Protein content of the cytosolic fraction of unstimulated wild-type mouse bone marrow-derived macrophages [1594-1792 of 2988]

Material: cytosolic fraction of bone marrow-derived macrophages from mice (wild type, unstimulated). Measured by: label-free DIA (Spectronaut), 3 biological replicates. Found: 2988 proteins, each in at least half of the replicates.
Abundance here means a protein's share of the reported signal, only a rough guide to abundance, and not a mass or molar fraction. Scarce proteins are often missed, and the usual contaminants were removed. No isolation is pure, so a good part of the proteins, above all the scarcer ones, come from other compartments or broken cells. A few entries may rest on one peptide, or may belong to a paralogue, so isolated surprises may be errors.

Ntaq1: 33 ppm, known location: cytoplasm and cytosol; Hnrnpa1: 33 ppm, known location: nucleus and cytoplasm; Ddx39b: 33 ppm, known location: nucleus and cytoplasm; Lnpep: 33 ppm, known location: cell membrane and endomembrane system; Msr1: 32 ppm, known location: membrane; Dtymk: 32 ppm; Nudcd3: 32 ppm; Rpl11: 32 ppm, known location: nucleus and nucleolus; Gphn: 32 ppm, known location: postsynaptic cell membrane and cell membrane; Eif2b4: 32 ppm, known location: cytoplasm and cytosol; Lztfl1: 32 ppm, known location: cytoplasm; Txndc5: 32 ppm, known location: endoplasmic reticulum; Rpl6: 32 ppm, known location: cytoplasm and cytosol; Cdkn1a: 32 ppm, known location: cytoplasm and nucleus; Carnmt1: 32 ppm, known location: cytoplasm and cytosol; Uck1: 32 ppm; Aldh7a1: 32 ppm, known location: cytoplasm and cytosol; H2-D1: 32 ppm, known location: membrane; Wdr44: 32 ppm, known location: cytoplasm and cytosol; Rpia: 32 ppm; Pdcd2l: 32 ppm; Ppp3cb: 32 ppm, known location: cytoplasm; Mta2: 32 ppm, known location: nucleus; Pxn: 32 ppm, known location: cytoplasm and cytoskeleton; Rabgap1: 31 ppm, known location: cytoplasm and cytosol; Myadm: 31 ppm, known location: membrane; Dnajc24: 31 ppm, known location: cytoplasm and cytoskeleton; Pmf1: 31 ppm, known location: nucleus and chromosome.
Actr1a: 31 ppm, known location: cytoplasm and cytoskeleton; Napg: 31 ppm, known location: membrane and Golgi; Hebp1: 31 ppm, known location: cytoplasm; Etnk1: 31 ppm, known location: cytoplasm; Lrrc20: 31 ppm; Mrtfa: 31 ppm, known location: cytoplasm and nucleus; Gstt3: 31 ppm, known location: cytoplasm; Hemk2: 31 ppm, known location: nucleus; Q9D7E4 (UPF0449 protein C19orf25 homolog): 31 ppm; Ccdc6: 31 ppm, known location: cytoplasm and cytoskeleton; Sipa1: 31 ppm, known location: nucleus and cytoplasm; Acyp2: 31 ppm; Rbms3/Rbms1: 31 ppm, known location: cytoplasm; Tia1: 31 ppm, known location: nucleus and cytoplasm; Fus: 31 ppm, known location: nucleus; Ube2f: 31 ppm; Rpl8: 31 ppm, known location: cytoplasm; Dync1li2: 31 ppm, known location: cytoplasm and cytoskeleton; Mthfd1l: 31 ppm, known location: mitochondrion; Kpna1: 31 ppm, known location: cytoplasm and nucleus; Osbp: 31 ppm, known location: cytoplasm and cytosol; Sh3bgrl2: 30 ppm, known location: nucleus; Snd1: 30 ppm, known location: cytoplasm and nucleus; Phactr4: 30 ppm, known location: cytoplasm and cell projection; Eps15l1: 30 ppm, known location: cell membrane and nucleus; Gpalpp1: 30 ppm; Itga5: 30 ppm, known location: cell membrane and cell junction; Prkar2a: 30 ppm, known location: cytoplasm and cell membrane.
Asah1: 30 ppm, known location: lysosome and secreted; Rab3il1: 30 ppm; Idh2: 30 ppm, known location: mitochondrion; Stat3: 30 ppm, known location: cytoplasm and nucleus; Ppp1r11: 30 ppm; Farsa: 30 ppm, known location: cytoplasm; Camk2d: 30 ppm, known location: cell membrane and sarcolemma; Rgs14: 30 ppm, known location: nucleus and pml body; Bicd2: 30 ppm, known location: Golgi and cytoplasm; Eif4a3: 30 ppm, known location: nucleus and cytoplasm; Papss2: 30 ppm; Cltb: 30 ppm, known location: cytoplasmic vesicle membrane and membrane; Sfr1: 30 ppm, known location: nucleus; Slc7a8: 30 ppm, known location: cell membrane and basolateral cell membrane; Tmpo: 30 ppm, known location: nucleus and chromosome; Nanp: 30 ppm; Gnpda2: 30 ppm, known location: cytoplasm; Otud5: 30 ppm, known location: nucleus; Cuedc2: 29 ppm, known location: cytoplasm and nucleus; Camkk2: 29 ppm, known location: nucleus and cytoplasm; Ndrg1: 29 ppm, known location: cytoplasm and cytosol; Smap: 29 ppm; Hnrnpul2: 29 ppm, known location: nucleus; Bag1: 29 ppm, known location: nucleus and cytoplasm; Spp1: 29 ppm, known location: secreted; Nedd4l: 29 ppm, known location: cytoplasm and Golgi; Tes: 29 ppm, known location: cytoplasm and cell junction; Trmt61a: 29 ppm, known location: nucleus.
Alkbh6: 29 ppm, known location: cytoplasm and nucleus; Acy1: 29 ppm, known location: cytoplasm; Grwd1: 29 ppm, known location: nucleus and nucleolus; Pip4k2b: 29 ppm, known location: endoplasmic reticulum and cell membrane; Htatip2: 29 ppm, known location: cytoplasm; Hmox1: 29 ppm, known location: endoplasmic reticulum; Hikeshi: 29 ppm, known location: cytoplasm and cytosol; Rpl27: 29 ppm, known location: cytoplasm and cytosol; Bnip2: 29 ppm, known location: cytoplasm and perinuclear region; Snrpa: 29 ppm, known location: nucleus; Mindy1: 29 ppm; Aak1: 29 ppm, known location: cell membrane and membrane; Irf3: 29 ppm, known location: cytoplasm and nucleus; Uckl1: 29 ppm, known location: cytoplasm and nucleus; Kpna6: 29 ppm, known location: cytoplasm; Rex1bd: 29 ppm; Farsb: 29 ppm, known location: cytoplasm; Eef1akmt4: 29 ppm; Ric8a: 29 ppm, known location: cytoplasm and cell cortex; Rpl13a: 28 ppm, known location: cytoplasm; Spn: 28 ppm, known location: membrane and cell projection; Kbtbd3: 28 ppm; Stk3: 28 ppm, known location: cytoplasm and nucleus; Nsun7: 28 ppm; Wipi1: 28 ppm, known location: Golgi and endosome; Usp24: 28 ppm; Pef1: 28 ppm, known location: cytoplasm and endoplasmic reticulum; Dcaf8: 28 ppm, known location: nucleus and cytoplasm.
Nfatc2: 28 ppm, known location: cytoplasm and nucleus; Q3TQI7 (Splicing factor C9orf78 homolog): 28 ppm, known location: nucleus and chromosome; Ccdc88b: 28 ppm, known location: membrane and cytoplasm; Rpe: 28 ppm; Ciao1: 28 ppm, known location: cytoplasm; Rtf2: 28 ppm, known location: chromosome; Golga3: 28 ppm, known location: cytoplasm and Golgi; Shc1: 28 ppm, known location: cytoplasm and cell junction; Mtmr10: 28 ppm; Rab31: 28 ppm, known location: early endosome and Golgi; Cdk5: 28 ppm, known location: nucleus and cytoplasm; Cbl: 28 ppm, known location: cytoplasm and cell membrane; Phax: 28 ppm, known location: nucleus and nucleoplasm; Ahsa2: 28 ppm; Tbc1d10b: 28 ppm, known location: cytoplasm; Samsn1: 27 ppm, known location: nucleus and cytoplasm; Ap2a2: 27 ppm, known location: cell membrane and membrane; Cks1b: 27 ppm; Rlig1: 27 ppm; Ruvbl1: 27 ppm, known location: nucleus and nucleoplasm; Rrad: 27 ppm, known location: cell membrane; Dcun1d1: 27 ppm, known location: nucleus and cytoplasm; Dctn5: 27 ppm, known location: cytoplasm and cytoskeleton; Luc7l2: 27 ppm, known location: nucleus and nucleoplasm; Bub1b: 27 ppm, known location: cytoplasm and nucleus; Pdcl: 27 ppm, known location: cell projection and cilium; Hdac1: 27 ppm, known location: nucleus; Commd2: 27 ppm, known location: cytoplasm.
Metap2: 27 ppm, known location: cytoplasm; Samtor: 27 ppm; Tpmt: 27 ppm, known location: cytoplasm; Ptpn7: 27 ppm, known location: cytoplasm and cytoskeleton; Arhgap18: 27 ppm, known location: cytoplasm; Elac2: 27 ppm, known location: mitochondrion and nucleus; Lacc1: 27 ppm, known location: cytoplasm and nucleus; Rbpj: 27 ppm, known location: nucleus and cytoplasm; Mapkapk3: 27 ppm, known location: nucleus and cytoplasm; Pus10: 27 ppm, known location: nucleus and cytoplasm; Pde2a: 27 ppm, known location: cytoplasm and mitochondrion; Ccar2: 27 ppm, known location: nucleus and cytoplasm; Dync1li1: 26 ppm, known location: cytoplasm and chromosome; Mettl1: 26 ppm, known location: nucleus; Hdlbp: 26 ppm, known location: cytoplasm and nucleus; Npl: 26 ppm, known location: cytoplasm; Dnajb4: 26 ppm, known location: cytoplasm and cell membrane; Icam1: 26 ppm, known location: membrane; Arpc5l: 26 ppm, known location: cytoplasm and cytoskeleton; Ppp4r3a: 26 ppm, known location: cytoplasm and cytoskeleton; Usp7: 26 ppm, known location: nucleus and cytoplasm; Cryzl1: 26 ppm, known location: early endosome; Puf60: 26 ppm, known location: nucleus; Rabep1: 26 ppm, known location: cytoplasm and early endosome; Wdr6: 26 ppm, known location: cytoplasm; Shmt2: 26 ppm, known location: mitochondrion and cytoplasm; Acsl1: 26 ppm, known location: mitochondrion and peroxisome; Gsk3b: 26 ppm, known location: cytoplasm and nucleus.
Dhps: 26 ppm; Rab2a: 26 ppm, known location: endoplasmic reticulum and melanosome; Rnf114: 26 ppm, known location: cytoplasm and nucleus; Atg12: 26 ppm, known location: cytoplasm and preautophagosomal structure membrane; Sestd1: 26 ppm; Fkbp1b: 26 ppm, known location: cytoplasm and sarcoplasmic reticulum; Nr2c2ap: 26 ppm, known location: nucleus; Rpl3: 26 ppm, known location: nucleus and nucleolus; Ccdc43: 26 ppm; Elmo1: 26 ppm, known location: cytoplasm and cell membrane; Tial1: 26 ppm, known location: nucleus and cytoplasm; Snrpd1: 26 ppm, known location: cytoplasm and cytosol; Dph1: 26 ppm, known location: nucleus and cytoplasm; Ttc27: 26 ppm; Impact: 26 ppm, known location: cytoplasm; Evi2b: 26 ppm, known location: membrane; Dpp8: 25 ppm, known location: cytoplasm; Eif2ak2: 25 ppm, known location: cytoplasm and nucleus; Inpp5b: 25 ppm, known location: cytoplasm and cytosol; Ecpas: 25 ppm, known location: endoplasmic reticulum and endosome; Gins2: 25 ppm, known location: nucleus and chromosome; Stard5: 25 ppm; Larp7: 25 ppm, known location: nucleus and nucleoplasm; Pim1: 25 ppm, known location: cytoplasm and nucleus; Btk: 25 ppm, known location: cytoplasm and cell membrane; RO60: 25 ppm, known location: cytoplasm; Q6PIU9 (Uncharacterized protein FLJ45252 homolog): 25 ppm; Ptpra: 25 ppm, known location: cell membrane and cell junction.
Ntmt1: 25 ppm, known location: nucleus; Agfg2: 25 ppm; Strn3: 25 ppm, known location: cytoplasm and membrane.